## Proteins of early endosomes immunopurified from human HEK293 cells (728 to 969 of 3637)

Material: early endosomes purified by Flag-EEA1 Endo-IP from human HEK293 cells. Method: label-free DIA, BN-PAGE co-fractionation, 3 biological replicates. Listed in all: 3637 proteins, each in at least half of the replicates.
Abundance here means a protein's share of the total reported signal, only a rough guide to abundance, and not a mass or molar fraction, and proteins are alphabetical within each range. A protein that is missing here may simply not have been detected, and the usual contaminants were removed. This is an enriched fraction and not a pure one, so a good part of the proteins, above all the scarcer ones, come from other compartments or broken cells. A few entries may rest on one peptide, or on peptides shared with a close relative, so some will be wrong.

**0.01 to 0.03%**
Aladin (AAAS); usual location: nucleus and nuclear pore complex
Phospholipid-transporting ATPase ABCA1 (ABCA1/ABCA2); usual location: cell membrane and endosome
N(4)-(beta-N-acetylglucosaminyl)-L-asparaginase (AGA); usual location: lysosome
S-adenosylhomocysteine hydrolase-like protein 1 (AHCYL1/AHCYL2); usual location: endoplasmic reticulum and cytoplasm
Adenylate kinase 2, mitochondrial (AK2); usual location: mitochondrion
AP-1 complex subunit sigma-1A (AP1S1); usual location: Golgi and cytoplasmic vesicle membrane
AP-1 complex subunit sigma-2 (AP1S2); usual location: Golgi and cytoplasmic vesicle membrane
Apolipoprotein D (APOD); usual location: secreted
ADP-ribosylation factor 5 (ARF5); usual location: Golgi and cytoplasm
Arylsulfatase B (ARSB); usual location: lysosome and cell surface
Polycomb group protein ASXL1 (ASXL1); usual location: nucleus
Sarcoplasmic/endoplasmic reticulum calcium ATPase 2 (ATP2A2); usual location: endoplasmic reticulum and sarcoplasmic reticulum membrane
Plasma membrane calcium-transporting ATPase 1 (ATP2B1/ATP2B4/ATP2B2/…); usual location: cell membrane and basolateral cell membrane
Plasma membrane calcium-transporting ATPase 2 (ATP2B2); usual location: cell membrane and synapse
Plasma membrane calcium-transporting ATPase 4 (ATP2B4); usual location: cell membrane and cell projection
ATP synthase F(1) complex subunit gamma, mitochondrial (ATP5F1C); usual location: mitochondrion
Phospholipid-transporting ATPase ID (ATP8B2); usual location: cell membrane and endoplasmic reticulum
Attractin (ATRN); usual location: cell membrane and secreted
Beta-2-microglobulin (B2M); usual location: secreted and cell surface
Beta-secretase 1 (BACE1); usual location: cell membrane and Golgi
Brain acid soluble protein 1 (BASP1); usual location: cell membrane and cell projection
Bcl-2-associated transcription factor 1 (BCLAF1); usual location: cytoplasm and nucleus
Biogenesis of lysosome-related organelles complex 1 subunit 2 (BLOC1S2); usual location: cytoplasm and cytoskeleton
Bone morphogenetic protein receptor type-2 (BMPR2); usual location: cell membrane
Membrane protein BRI3 (BRI3); usual location: lysosome and cytoplasm
Complement C3 (C3); usual location: secreted and cell surface
Ciliary associated calcium binding coiled-coil 1 (CABCOCO1)
Calcium channel flower homolog (CACFD1); usual location: cell membrane and cytoplasmic vesicle
Cell adhesion molecule 4 (CADM4); usual location: membrane
Calreticulin (CALR); usual location: endoplasmic reticulum and cytoplasm
F-actin-capping protein subunit alpha-1 (CAPZA1); usual location: cytoplasm and cytoskeleton
F-actin-capping protein subunit beta (CAPZB); usual location: cytoplasm and cytoskeleton
Coiled-coil domain-containing protein 88B (CCDC88B); usual location: membrane and cytoplasm
T-complex protein 1 subunit theta (CCT8); usual location: cytoplasm and cytoskeleton
Vacuolar fusion protein CCZ1 homolog B (CCZ1B/CCZ1); usual location: lysosome
CD99 antigen (CD99); usual location: membrane
Cdc42 effector protein 1 (CDC42EP1); usual location: endomembrane system and cytoplasm
Cadherin-2 (CDH2); usual location: cell membrane and sarcolemma
Centrosomal protein of 120 kDa (CEP120); usual location: cytoplasm and cytoskeleton
Centrosomal protein of 152 kDa (CEP152); usual location: cytoplasm and cytoskeleton
Cofilin-1 (CFL1/CFL2); usual location: nucleus and cytoplasm
Cysteine-rich hydrophobic domain-containing protein 1 (CHIC1/CHIC2); usual location: cell membrane and cytoplasmic vesicle
Cysteine-rich hydrophobic domain-containing protein 2 (CHIC2); usual location: cell membrane and cytoplasmic vesicle
Citron Rho-interacting kinase (CIT); usual location: cytoplasm
Calsyntenin-3 (CLSTN3); usual location: postsynaptic cell membrane and endoplasmic reticulum
Ciliary neurotrophic factor receptor subunit alpha (CNTFR); usual location: cell membrane
Cytochrome c oxidase subunit 6C (COX6C); usual location: mitochondrion
Casein kinase I isoform gamma-1 (CSNK1G1/CSNK1G3); usual location: cytoplasm
Di-N-acetylchitobiase (CTBS); usual location: lysosome
Catenin delta-1 (CTNND1); usual location: cell junction and adherens junction
Pro-cathepsin H (CTSH); usual location: lysosome
Cathepsin L2 (CTSV); usual location: lysosome
Cullin-3 (CUL3); usual location: nucleus and Golgi
C-X-C chemokine receptor type 4 (CXCR4); usual location: cell membrane and cell junction
DNA damage-binding protein 1 (DDB1); usual location: cytoplasm and nucleus
Dolichyl-diphosphooligosaccharide--protein glycosyltransferase 48 kDa subunit (DDOST); usual location: endoplasmic reticulum
ATP-dependent RNA helicase DDX39A (DDX39A/DDX39B); usual location: nucleus and cytoplasm
Dihydrolipoyl dehydrogenase, mitochondrial (DLD); usual location: mitochondrion and nucleus
DnaJ homolog subfamily C member 13 (DNAJC13); usual location: early endosome and early endosome membrane
Elongation factor 2 (EEF2); usual location: cytoplasm and nucleus
EF-hand and coiled-coil domain-containing protein 1 (EFCC1)
Eukaryotic translation initiation factor 2-alpha kinase 3 (EIF2AK3); usual location: endoplasmic reticulum
Alpha-enolase (ENO1); usual location: cytoplasm and cell membrane
Ephrin type-A receptor 4 (EPHA4); usual location: cell membrane and cell projection
Ephrin type-B receptor 4 (EPHB4); usual location: cell membrane
Tumor necrosis factor receptor superfamily member 6 (FAS); usual location: cell membrane and membrane raft
Peptidyl-prolyl cis-trans isomerase FKBP3 (FKBP3); usual location: nucleus
Leucine-rich repeat transmembrane protein FLRT2 (FLRT2); usual location: cell membrane and endoplasmic reticulum
Choline/ethanolamine transporter FLVCR1 (FLVCR1); usual location: cell membrane and mitochondrion
Tissue alpha-L-fucosidase (FUCA1); usual location: lysosome
Neutral alpha-glucosidase AB (GANAB); usual location: endoplasmic reticulum and Golgi
Ganglioside-induced differentiation-associated protein 2 (GDAP2)
Glycerophosphodiester phosphodiesterase domain-containing protein 5 (GDPD5); usual location: endomembrane system and cytoplasm
Glutathione hydrolase 7 (GGT7); usual location: membrane
Glutamate dehydrogenase 1, mitochondrial (GLUD1); usual location: mitochondrion and endoplasmic reticulum
Guanine nucleotide-binding protein G(I)/G(S)/G(T) subunit beta-2 (GNB2/LZTS2/GNB4); usual location: cytoplasm and perinuclear region
Guanine nucleotide-binding protein subunit beta-4 (GNB4)
Golgin subfamily A member 4 (GOLGA4); usual location: cytoplasm and Golgi
Golgi membrane protein 1 (GOLM1); usual location: Golgi
Progranulin (GRN); usual location: secreted and lysosome
Trifunctional enzyme subunit beta, mitochondrial (HADHB); usual location: mitochondrion and endoplasmic reticulum
Adenosine 5'-monophosphoramidase HINT3 (HINT3); usual location: cytoplasm and nucleus
Huntingtin-interacting protein 1-related protein (HIP1R); usual location: cytoplasm and perinuclear region
GTPase HRas (HRAS); usual location: cell membrane and Golgi
3-hydroxyacyl-CoA dehydrogenase type-2 (HSD17B10); usual location: mitochondrion
Heat shock protein HSP 90-alpha (HSP90AA1); usual location: nucleus and cytoplasm
Heat shock protein HSP 90-alpha A2 (HSP90AA2P); usual location: cytoplasm
Interferon alpha/beta receptor 1 (IFNAR1); usual location: cell membrane and late endosome
Insulin-like growth factor 1 receptor (IGF1R); usual location: cell membrane
Immunoglobulin superfamily member 8 (IGSF8); usual location: cell membrane
Interleukin-13 receptor subunit alpha-1 (IL13RA1); usual location: membrane
Inosine-5'-monophosphate dehydrogenase 2 (IMPDH2); usual location: cytoplasm and nucleus
Insulin receptor (INSR); usual location: cell membrane and late endosome
Integrin alpha-4 (ITGA4); usual location: membrane
Integrin alpha-6 (ITGA6); usual location: cell membrane
ER lumen protein-retaining receptor 1 (KDELR1/KDELR2); usual location: Golgi and cytoplasmic vesicle
Kinesin-like protein KIF16B (KIF16B); usual location: cytoplasm and cytoskeleton
Neural cell adhesion molecule L1 (L1CAM); usual location: cell membrane and cell projection
Cytosol aminopeptidase (LAP3); usual location: cytoplasm
Mitochondrial proton/calcium exchanger protein (LETM1); usual location: mitochondrion
LHFPL tetraspan subfamily member 2 protein (LHFPL2); usual location: membrane
Leukemia inhibitory factor receptor (LIFR); usual location: cell membrane and secreted
Leucine-rich repeat and immunoglobulin-like domain-containing nogo receptor-interacting protein 1 (LINGO1); usual location: cell membrane
Low-density lipoprotein receptor-related protein 4 (LRP4); usual location: cell membrane
Low-density lipoprotein receptor-related protein 5 (LRP5); usual location: membrane and endoplasmic reticulum
Leucine-rich repeat-containing protein 3 (LRRC3); usual location: membrane
Leucine-rich repeat-containing protein 59 (LRRC59); usual location: microsome membrane and endoplasmic reticulum
Tyrosine-protein kinase Lyn (LYN); usual location: cell membrane and nucleus
Mannosyl-oligosaccharide 1,2-alpha-mannosidase IA (MAN1A1); usual location: Golgi
Mitogen-activated protein kinase kinase kinase 3 (MAP3K3)
Mucolipin-2 (MCOLN2); usual location: cell membrane and late endosome membrane
Microsomal glutathione S-transferase 2 (MGST2); usual location: endoplasmic reticulum and microsome membrane
Melanoregulin (MREG); usual location: apical cell membrane and melanosome membrane
Large ribosomal subunit protein mL45 (MRPL45); usual location: mitochondrion
Serine/threonine-protein kinase mTOR (MTOR); usual location: lysosome and endoplasmic reticulum
Unconventional myosin-IXa (MYO9A); usual location: membrane and cytoplasm
Alpha-N-acetylglucosaminidase (NAGLU); usual location: lysosome
N-acetylglucosamine-1-phosphodiester alpha-N-acetylglucosaminidase (NAGPA); usual location: Golgi
Natural cytotoxicity triggering receptor 3 ligand 1 (NCR3LG1); usual location: cell membrane
NEDD4 family-interacting protein 2 (NDFIP2); usual location: endosome membrane and Golgi
Nexilin (NEXN); usual location: cytoplasm and cytoskeleton
NHL repeat-containing protein 3 (NHLRC3); usual location: secreted
Neuroligin-2 (NLGN2); usual location: cell membrane and postsynaptic cell membrane
Nucleoside diphosphate kinase A (NME1/NME2); usual location: cytoplasm and nucleus
Nucleolar protein 6 (NOL6); usual location: nucleus and nucleolus
NOP protein chaperone 1 (NOPCHAP1); usual location: nucleus
Neurogenic locus notch homolog protein 2 (NOTCH2/NOTCH3); usual location: cell membrane and nucleus
Neuroplastin (NPTN); usual location: cell membrane and postsynaptic density
Neuropilin-2 (NRP2); usual location: membrane and secreted
Neuronal vesicle trafficking-associated protein 1 (NSG1); usual location: membrane and Golgi
Nucleobindin-1 (NUCB1); usual location: Golgi and cytoplasm
Uridine diphosphate glucose pyrophosphatase NUDT22 (NUDT22)
Ornithine aminotransferase, mitochondrial (OAT); usual location: mitochondrion
Osteopetrosis-associated transmembrane protein 1 (OSTM1); usual location: lysosome
Pannexin-2 (PANX2); usual location: cell membrane and Golgi
Protocadherin-7 (PCDH7); usual location: cell membrane
Protein disulfide-isomerase A4 (PDIA4); usual location: endoplasmic reticulum and melanosome
Profilin-1 (PFN1); usual location: cytoplasm and cytoskeleton
D-3-phosphoglycerate dehydrogenase (PHGDH)
Phosphatidylinositol-binding clathrin assembly protein (PICALM); usual location: cell membrane and membrane
Tissue-type plasminogen activator (PLAT); usual location: secreted and extracellular space
Pleckstrin homology domain-containing family F member 1 (PLEKHF1); usual location: nucleus and cytoplasm
Procollagen-lysine,2-oxoglutarate 5-dioxygenase 2 (PLOD2); usual location: rough endoplasmic reticulum membrane
Phospholipid phosphatase 1 (PLPP1); usual location: cell membrane and apical cell membrane
Plexin-A2 (PLXNA2); usual location: cell membrane
Plexin-A3 (PLXNA3/PLXNA1); usual location: cell membrane
Serine/threonine-protein phosphatase PP1-gamma catalytic subunit (PPP1CC); usual location: cytoplasm and nucleus
Thioredoxin-dependent peroxide reductase, mitochondrial (PRDX3); usual location: mitochondrion and cytoplasm
Receptor-type tyrosine-protein phosphatase eta (PTPRJ); usual location: cell membrane and cell projection
Receptor-type tyrosine-protein phosphatase kappa (PTPRK); usual location: cell junction and adherens junction
Poliovirus receptor (PVR); usual location: cell membrane and secreted
Ras-related protein Rab-11A (RAB11A); usual location: cell membrane and endosome membrane
Rab11 family-interacting protein 5 (RAB11FIP5); usual location: cytoplasm and recycling endosome membrane
Ras-related protein Rab-41 (RAB41); usual location: cytoplasm
E3 ubiquitin-protein ligase RNF13 (RNF13); usual location: endoplasmic reticulum and late endosome membrane
Large ribosomal subunit protein eL22 (RPL22); usual location: cytoplasm
Large ribosomal subunit protein uL14 (RPL23); usual location: cytoplasm
Dolichyl-diphosphooligosaccharide--protein glycosyltransferase subunit 1 (RPN1); usual location: endoplasmic reticulum and melanosome
Small ribosomal subunit protein eS27 (RPS27); usual location: cytoplasm and nucleus
Small ribosomal subunit protein uS2 (RPSA); usual location: cell membrane and cytoplasm
Ras-related GTP-binding protein A (RRAGA); usual location: cytoplasm and nucleus
Reticulon-1 (RTN1); usual location: endoplasmic reticulum and Golgi
Sodium channel regulatory subunit beta-4 (SCN4B); usual location: cell membrane
Syndecan-4 (SDC4); usual location: membrane and secreted
Protein sidekick-1 (SDK1); usual location: cell membrane and synapse
Protein sidekick-2 (SDK2); usual location: cell membrane and synapse
Semaphorin-3C (SEMA3C); usual location: secreted
Semaphorin-4C (SEMA4C); usual location: postsynaptic density membrane and cytoplasmic vesicle
Glia-derived nexin (SERPINE2); usual location: secreted and extracellular space
Phosphatidylcholine:ceramide cholinephosphotransferase 2 (SGMS2); usual location: cell membrane and Golgi
SH3 domain-binding protein 5 (SH3BP5); usual location: cytoplasmic vesicle membrane and mitochondrion
Tyrosine-protein phosphatase non-receptor type substrate 1 (SIRPA); usual location: membrane
Thiamine transporter 1 (SLC19A2); usual location: cell membrane
Solute carrier family 2, facilitated glucose transporter member 4 (SLC2A4); usual location: cell membrane and endomembrane system
Probable proton-coupled zinc antiporter SLC30A3 (SLC30A3); usual location: cytoplasmic vesicle and secretory vesicle
Zinc transporter ZIP10 (SLC39A10); usual location: cell membrane and apical cell membrane
Zinc transporter ZIP6 (SLC39A6); usual location: cell membrane and cell projection
Choline transporter-like protein 2 (SLC44A2); usual location: cell membrane and mitochondrion
Y+L amino acid transporter 2 (SLC7A6); usual location: cell membrane
Slit homolog 1 protein (SLIT1/SLIT2); usual location: secreted
Acid sphingomyelinase-like phosphodiesterase 3b (SMPDL3B); usual location: secreted and cell membrane
Sorting nexin-18 (SNX18); usual location: endomembrane system and endosome membrane
Superoxide dismutase [Cu-Zn] (SOD1); usual location: cytoplasm and nucleus
Signal peptide peptidase-like 2A (SPPL2A); usual location: late endosome membrane and lysosome
Protein sprouty homolog 1 (SPRY1); usual location: cytoplasm and membrane
Sterol regulatory element-binding protein 1 (SREBF1); usual location: endoplasmic reticulum and Golgi
Metalloreductase STEAP2 (STEAP2); usual location: endosome membrane and cell membrane
Sushi domain-containing protein 6 (SUSD6); usual location: membrane
Ras/Rap GTPase-activating protein SynGAP (SYNGAP1)
Synaptophysin (SYP); usual location: cytoplasmic vesicle and secretory vesicle
Synaptotagmin-2 (SYT2); usual location: cytoplasmic vesicle and secretory vesicle
TBC1 domain family member 5 (TBC1D5); usual location: endosome membrane and cytoplasmic vesicle
Transcription factor 4 (TCF4); usual location: nucleus
Transforming growth factor beta receptor type 3 (TGFBR3); usual location: cell membrane and secreted
Thyroid hormone receptor-associated protein 3 (THRAP3); usual location: nucleus and nucleoplasm
Transmembrane protein 132A (TMEM132A); usual location: Golgi and endoplasmic reticulum
Transmembrane protein 163 (TMEM163); usual location: cytoplasmic vesicle and secretory vesicle
Putative divalent cation/proton antiporter TMEM165 (TMEM165); usual location: Golgi
Target of Myb1 membrane trafficking protein (TOM1); usual location: cytoplasm and endosome membrane
Two pore channel protein 2 (TPCN2); usual location: late endosome membrane and lysosome
Tetraspanin-14 (TSPAN14); usual location: cell membrane
Titin (TTN); usual location: cytoplasm and nucleus
Tubulin alpha-3C chain (TUBA3C/TUBA3D/TUBA1B/…); usual location: cytoplasm and cytoskeleton
Golgi apparatus membrane protein TVP23 homolog B (TVP23B); usual location: membrane
Thioredoxin (TXN); usual location: nucleus and cytoplasm
UBX domain-containing protein 4 (UBXN4); usual location: endoplasmic reticulum and nucleus
UL16-binding protein 2 (ULBP2); usual location: cell membrane and endoplasmic reticulum
Vesicle-associated membrane protein 8 (VAMP8); usual location: lysosome and early endosome membrane
Vang-like protein 1 (VANGL1); usual location: cell membrane
Vesicle-associated membrane protein-associated protein A (VAPA); usual location: endoplasmic reticulum and cell membrane
Vesicle-associated membrane protein-associated protein B/C (VAPB/VAPA); usual location: endoplasmic reticulum
Vam6/Vps39-like protein (VPS39); usual location: cytoplasm and lysosome
V-set and immunoglobulin domain-containing protein 10 (VSIG10); usual location: membrane
Putative WAS protein family homolog 3 (WASH3P/WASH2P); usual location: early endosome and early endosome membrane
WD repeat domain phosphoinositide-interacting protein 3 (WDR45B); usual location: preautophagosomal structure and lysosome
WD repeat-containing protein 81 (WDR81); usual location: early endosome membrane and late endosome membrane
Protein Wnt-5a (WNT5A); usual location: secreted and extracellular space
Xaa-Pro aminopeptidase 3 (XPNPEP3); usual location: mitochondrion and cytoplasm
14-3-3 protein beta/alpha (YWHAB); usual location: cytoplasm and melanosome
14-3-3 protein zeta/delta (YWHAZ); usual location: cytoplasm and melanosome
Zinc finger and BTB domain-containing protein 48 (ZBTB48); usual location: nucleus and chromosome
Palmitoyltransferase ZDHHC9 (ZDHHC9); usual location: endoplasmic reticulum and Golgi

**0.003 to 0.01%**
Acetyl-CoA acetyltransferase, mitochondrial (ACAT1); usual location: mitochondrion
Prostatic acid phosphatase (ACP3); usual location: secreted and cell membrane
Arylsulfatase K (ARSK); usual location: secreted and lysosome
Desmocollin-2 (DSC2); usual location: cell membrane and cell junction
Ephrin-B3 (EFNB3); usual location: membrane
ADP-ribosylation factor-binding protein GGA2 (GGA2); usual location: Golgi and endosome membrane
Neuronal membrane glycoprotein M6-b (GPM6B); usual location: cell membrane
Integrin beta-2 (ITGB2/ITGB7); usual location: cell membrane and membrane raft
Prenylcysteine oxidase 1 (PCYOX1); usual location: lysosome
Ras-related protein Rab-34 (RAB34); usual location: cytoplasm and Golgi
Rab5 GDP/GTP exchange factor (RABGEF1); usual location: cytoplasm and early endosome
E3 ubiquitin-protein ligase RNF130 (RNF130); usual location: membrane and cytoplasm
Small ribosomal subunit protein uS8 (RPS15A); usual location: cytoplasm and nucleus
Small ribosomal subunit protein uS10 (RPS20); usual location: cytoplasm
Sodium/myo-inositol cotransporter (SLC5A3); usual location: apical cell membrane and basolateral cell membrane
SPAG11A
Mitochondrial inner membrane m-AAA protease component paraplegin (SPG7); usual location: mitochondrion
Synaptotagmin-1 (SYT1); usual location: cytoplasmic vesicle and secretory vesicle membrane
Transmembrane protein 51 (TMEM51); usual location: membrane
Tetraspanin-9 (TSPAN9); usual location: membrane